Fxyd7 FXYD domain-containing ion transport regulator 7, Mus musculus

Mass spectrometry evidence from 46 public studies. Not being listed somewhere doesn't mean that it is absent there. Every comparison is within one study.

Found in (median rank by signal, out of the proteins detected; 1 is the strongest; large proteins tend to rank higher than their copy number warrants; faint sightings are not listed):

• dentate gyrus: rank 510 of 3800 (2 studies, 330 to 690)
• brain: rank 1600 of 6900 (13 studies, middle half 980 to 2300)
• spinal cord: rank 1500 of 5400 (2 studies)
• hippocampus: rank 1500 of 4500 (11 studies, middle half 1100 to 1800)
• striatum: rank 2300 of 7200 (2 studies, 550 to 4000)
• hypothalamus: rank 2000 of 4200 (2 studies, 700 to 3200)
• thalamus: rank 3300 of 8800 (1 study)
• sciatic nerve: rank 2900 of 6800 (4 studies, 310 to 4900)
• cerebral cortex: rank 2900 of 5900 (4 studies, 1200 to 5700)

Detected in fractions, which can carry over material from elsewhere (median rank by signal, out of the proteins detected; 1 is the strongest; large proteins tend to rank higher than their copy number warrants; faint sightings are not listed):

• hippocampus, synaptosomes: rank 500 of 6600 (2 studies, 230 to 770)
• inferior colliculus, synaptosome-enriched P2 fraction: rank 620 of 4700 (1 study)
• cerebral cortex, synaptosomes: rank 1100 of 8100 (1 study)
• brain and spinal cord, myelin: rank 1100 of 4400 (1 study)
• cerebral cortex, cytosol: rank 1900 of 8200 (1 study)
• hippocampus, cytosol: rank 2000 of 7800 (1 study)

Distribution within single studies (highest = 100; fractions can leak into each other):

• brain 100, liver 9, kidney 7
• dorsal spinal cord 100, sciatic nerve 65, dorsal root ganglion 17

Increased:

• brain of C57BL/6J mice | 4 weeks vs 1 week of age | 2-fold (n=9)
• sciatic nerve of C57BL/6J mice | 14-week-old vs 4-week-old females | 1.6-fold (n=3)

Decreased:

• cranial motor neurons induced from mouse embryonic stem cells | cyclopiazonic acid (36 h) vs untreated | 2.9-fold (n=2)
• sciatic nerve of 4-week-old male mice | spared nerve injury vs sham surgery, 14 days after | 2-fold (n=6)

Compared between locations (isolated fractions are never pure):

• Mus musculus | brain capillary fraction vs whole brain lysate | 4.1-fold lower (n=4)
• Mus musculus | dorsal spinal cord vs dorsal root ganglia | 5.4-fold higher (n=6)
• Mus musculus | kidney vs brain | 15-fold lower (n=2)
• Mus musculus | liver vs brain | 12-fold lower (n=2)